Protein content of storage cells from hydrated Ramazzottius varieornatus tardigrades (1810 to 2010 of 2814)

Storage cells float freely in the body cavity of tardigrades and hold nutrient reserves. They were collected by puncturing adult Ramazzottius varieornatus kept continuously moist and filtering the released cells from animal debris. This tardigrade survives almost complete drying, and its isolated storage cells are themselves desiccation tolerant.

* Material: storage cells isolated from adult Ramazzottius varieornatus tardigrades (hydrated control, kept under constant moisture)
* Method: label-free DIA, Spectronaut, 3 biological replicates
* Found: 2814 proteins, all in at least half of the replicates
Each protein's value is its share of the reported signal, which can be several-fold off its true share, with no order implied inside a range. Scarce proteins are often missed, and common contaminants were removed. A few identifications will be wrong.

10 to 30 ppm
* RvY_00201-1, E3 ubiquitin-protein ligase
* RvY_00606-1, Large ribosomal subunit protein mL62
* RvY_00632, Uncharacterized protein
* RvY_00650-1, Superoxide dismutase [Cu-Zn]
* RvY_00850, Angiotensin-converting enzyme
* RvY_00898-1, ubiquitinyl hydrolase 1
* RvY_00931-1, glutathione transferase
* RvY_01030-1, Putative auto-transporter adhesin head GIN domain-containing protein
* RvY_01125-1, Uncharacterized protein
* RvY_01177-1, Tubulin-specific chaperone A
* RvY_01206-1, Phospholipid-transporting ATPase
* RvY_01208-1, Sortilin-related receptor
* RvY_01458-1, TBC1 domain family member 23
* RvY_02061-1, ZP domain-containing protein
* RvY_02214-1, Pre-mRNA processing factor 4 (PRP4)-like domain-containing protein
* RvY_02281-1, Uncharacterized protein
* RvY_02417-1, 60S ribosomal protein L18a
* RvY_02689, Glycoside hydrolase family 31 N-terminal domain-containing protein
* RvY_02727-1, Glucosamine-6-phosphate isomerase
* RvY_02751-1, DUF4097 domain-containing protein
* RvY_02825-1, Cullin family profile domain-containing protein
* RvY_03175-1, U5 small nuclear ribonucleoprotein 200 kDa helicase
* RvY_03179, Ubiquitin-like modifier-activating enzyme ATG7
* RvY_03189-1, Uncharacterized protein
* RvY_03203, Receptor expression-enhancing protein
* RvY_03243, RRM domain-containing protein
* RvY_03435-1, Tudor domain-containing protein
* RvY_03487-1, V-type proton ATPase subunit F
* RvY_03745-1, Peptidase S1 domain-containing protein
* RvY_03809, Cytosolic purine 5'-nucleotidase
* RvY_03916-1, Peptidase S8/S53 domain-containing protein
* RvY_03922-1, Peptidase S1 domain-containing protein
* RvY_03986-1, Endoplasmic reticulum junction formation protein lunapark
* RvY_04122-1, Autophagy-related protein 16 domain-containing protein
* RvY_04126, Cytochrome P450
* RvY_04298-1, uridine/cytidine kinase
* RvY_04604-1, Amino acid transporter
* RvY_04638-1, Uncharacterized protein
* RvY_04667-1, Sulfotransferase domain-containing protein
* RvY_04736-1, Glycine cleavage system P protein
* RvY_04982-1, Adapter molecule Crk
* RvY_05059-1, Ubiquitin conjugation factor E4 A
* RvY_05079-1, RNA helicase
* RvY_05127-1, 28S ribosomal protein S30, mitochondrial
* RvY_05182-1, Protein kinase domain-containing protein
* RvY_05202-1, Pyridine nucleotide-disulfide oxidoreductase domain-containing protein 2
* RvY_05229-1, J domain-containing protein
* RvY_05267-1, Iron-sulfur clusters transporter ABCB7, mitochondrial
* RvY_05317-1, cysteine desulfurase
* RvY_05377-1, UFSP1/2/DUB catalytic domain-containing protein
* RvY_05479-1, 4Fe-4S ferredoxin-type domain-containing protein
* RvY_05486-1, SLIT-ROBO Rho GTPase-activating protein 1
* RvY_05501, Ig-like domain-containing protein
* RvY_05692-1, HOOK N-terminal domain-containing protein
* RvY_05711-1, Acyl carrier protein
* RvY_05785-1, Ribosomal protein L1
* RvY_05842-1, Rab-GAP TBC domain-containing protein
* RvY_05885-1, Ribonucleoside-diphosphate reductase
* RvY_06057-1, Histone H2A
* RvY_06103-1, PPPDE domain-containing protein
* RvY_06129-1, N-terminal E2 ubiquitin-conjugating enzyme
* RvY_06288, BTB domain-containing protein
* RvY_06448-1, Translin
* RvY_06636-1, CID domain-containing protein
* RvY_06740-1, UPAR/Ly6 domain-containing protein
* RvY_06797-1, Neurotransmitter-gated ion-channel ligand-binding domain-containing protein
* RvY_06844-1, Proteasome subunit alpha type
* RvY_06862-1, DOMON domain-containing protein
* RvY_06927-1, Magnesium transporter protein 1
* RvY_07022-1, Ubiquitin-conjugating enzyme E2 G2
* RvY_07133-1, FACT complex subunit
* RvY_07272-1, Uncharacterized protein
* RvY_07366-1, PCI domain-containing protein
* RvY_07432-1, PLD phosphodiesterase domain-containing protein
* RvY_07491-1, Splicing factor 3B subunit 3
* RvY_07544-1, Fe2OG dioxygenase domain-containing protein
* RvY_07561-1, Golgi apparatus protein 1
* RvY_07825-1, Uncharacterized protein
* RvY_08114-1, Dynamin-like GTPase OPA1, mitochondrial
* RvY_08129-1, FAM98A
* RvY_08350-1, Threonylcarbamoyl-AMP synthase
* RvY_08374-1, HTH CENPB-type domain-containing protein
* RvY_08546-1, Peptidase S1 domain-containing protein
* RvY_08689-1, MPN domain-containing protein
* RvY_08963, Caspase family p20 domain-containing protein
* RvY_08984, Chitin-binding type-2 domain-containing protein
* RvY_09044-1, Uncharacterized protein
* RvY_09059-1, EF-hand domain-containing protein
* RvY_09135-1, Dynein light intermediate chain
* RvY_09152-1, Pre-rRNA-processing protein TSR1 homolog
* RvY_09286-1, Integrator complex subunit 5 C-terminal domain-containing protein
* RvY_09312-1, RNA-binding protein 8A
* RvY_09336-1, Actin-related protein 3
* RvY_09346-1, U1 small nuclear ribonucleoprotein 70 kDa
* RvY_09355-1, GRIP domain-containing protein
* RvY_09385-1, Splicing factor 3A subunit 1
* RvY_09526-1, Small ribosomal subunit protein uS10 domain-containing protein
* RvY_09666-1, HD/PDEase domain-containing protein
* RvY_09884, Uncharacterized protein
* RvY_09893-1, Nuclear pore complex protein Nup98-Nup96
* RvY_09905-1, Uncharacterized protein
* RvY_09971-1, Uncharacterized protein
* RvY_09988-1, Intersectin-1
* RvY_10008-1, NADP-dependent oxidoreductase domain-containing protein
* RvY_10020-1, Rhodanese domain-containing protein
* RvY_10140-1, NIPSNAP domain-containing protein
* RvY_10250-1, Trehalase
* RvY_10435-1, palmitoyl-protein hydrolase
* RvY_10459-1, CCR4-NOT transcription complex subunit 11
* RvY_10526-1, JmjC domain-containing protein
* RvY_10546-1, BSD domain-containing protein
* RvY_10570-1, Small EDRK-rich factor-like N-terminal domain-containing protein
* RvY_10688-1, Major facilitator superfamily (MFS) profile domain-containing protein
* RvY_10693-1, FYVE-type domain-containing protein
* RvY_11018-1, Importin N-terminal domain-containing protein
* RvY_11257-1, Band 7 domain-containing protein
* RvY_11357-1, Major facilitator superfamily (MFS) profile domain-containing protein
* RvY_11363-1, Polyprenyldihydroxybenzoate methyltransferase
* RvY_11611-1, N-terminal kinase-like protein
* RvY_11639-1, RRM domain-containing protein
* RvY_11789-1, Uncharacterized protein
* RvY_12115-1, BHLH domain-containing protein
* RvY_12162-1, Uncharacterized protein
* RvY_12197-1, Phosphoserine phosphatase
* RvY_12199-1, GYF domain-containing protein
* RvY_12203-1, BTB domain-containing protein
* RvY_12534-1, Translocation protein SEC62
* RvY_12687, Anion exchange protein
* RvY_12819-1, Major facilitator superfamily (MFS) profile domain-containing protein
* RvY_13036-1, START domain-containing protein
* RvY_13077, Transketolase-like pyrimidine-binding domain-containing protein
* RvY_13346-1, Serrate RNA effector molecule homolog
* RvY_13412-1, Sec1 family domain-containing protein 1
* RvY_13460, Uncharacterized protein
* RvY_13511-1, Uncharacterized protein
* RvY_13625, Sid-1b
* RvY_13634-1, TauD/TfdA-like domain-containing protein
* RvY_13773, Angiotensin-converting enzyme
* RvY_13874-1, Beta-ureidopropionase
* RvY_13985-1, Transcription elongation factor SPT6
* RvY_14011-1, Ku80
* RvY_14024-1, Polypeptide N-acetylgalactosaminyltransferase
* RvY_14028-1, Tyrosine-protein phosphatase non-receptor type 9
* RvY_14124-1, Rho GDP-dissociation inhibitor 3
* RvY_14398, I/LWEQ domain-containing protein
* RvY_14570-1, Phosphatidylinositol 4-kinase type 2
* RvY_14676-1, Immunoglobulin-binding protein 1
* RvY_14860-1, Adenylate kinase active site lid domain-containing protein
* RvY_14932, MARVEL domain-containing protein
* RvY_15053-1, Fibronectin type-III domain-containing protein
* RvY_15206-1, Ig-like domain-containing protein
* RvY_15232-1, MPN domain-containing protein
* RvY_15329-1, Uncharacterized protein
* RvY_15369-1, Selenoprotein O
* RvY_15381-1, 3-hydroxyisobutyryl-CoA hydrolase, mitochondrial
* RvY_15404-1, FAM192A/Fyv6 N-terminal domain-containing protein
* RvY_15442-1, OCIA domain-containing protein
* RvY_15549-1, Tartrate-resistant acid phosphatase type 5
* RvY_15593-1, Large ribosomal subunit protein mL37
* RvY_15623, Alcohol dehydrogenase-like C-terminal domain-containing protein
* RvY_15645-1, Tudor domain-containing protein
* RvY_15663-1, Uncharacterized protein
* RvY_15762-1, Mevalonate kinase
* RvY_15779-1, omega-amidase
* RvY_15846-1, Proline dehydrogenase
* RvY_15890-1, Endoplasmic reticulum resident protein 29
* RvY_15902-1, SUMO-conjugating enzyme UBC9
* RvY_16009-1, WD repeat domain phosphoinositide-interacting protein 2
* RvY_16151-1, AAA+ ATPase domain-containing protein
* RvY_16262-1, Tubulin-specific chaperone D
* RvY_16576-1, ABCB1
* RvY_16588-1, Coiled-coil domain-containing protein 6
* RvY_16973, Nucleoprotein TPR
* RvY_17068-1, Cytidyltransferase-like domain-containing protein
* RvY_17111-1, non-specific serine/threonine protein kinase
* RvY_17290-1, Store-operated calcium entry-associated regulatory factor
* RvY_17487-1, SAM domain-containing protein
* RvY_17491-1, limulus clotting factor C
* RvY_17520, Cation-transporting ATPase
* RvY_17592, mitogen-activated protein kinase kinase
* RvY_17707-1, Uncharacterized protein
* RvY_17716-1, Protein arginine N-methyltransferase
* RvY_17765-1, Skp1-related protein
* RvY_17780-1, Syndecan/Neurexin domain-containing protein
* RvY_17787-1, Transcriptional activator protein Pur-alpha
* RvY_17797, Uncharacterized protein
* RvY_17798-1, Cadherin domain-containing protein
* RvY_17961-1, acid phosphatase
* RvY_18037-1, RBD domain-containing protein
* RvY_18151-1, Gelsolin-like domain-containing protein
* RvY_18256, Protein kinase domain-containing protein
* RvY_18348-1, Uncharacterized protein
* RvY_18357-1, Histone-binding protein RBBP4-like N-terminal domain-containing protein
* RvY_18371-1, Uncharacterized protein
* RvY_18374-1, thioredoxin-dependent peroxiredoxin
* RvY_18603, Density-regulated protein
* RvY_18644, Histone deacetylase 11
* RvY_18717-1, RRM domain-containing protein
* RvY_18999, HMG box domain-containing protein
* RvY_19059-1, CSC1/OSCA1-like 7TM region domain-containing protein
* RvY_19098-1, Very long-chain fatty acid transport protein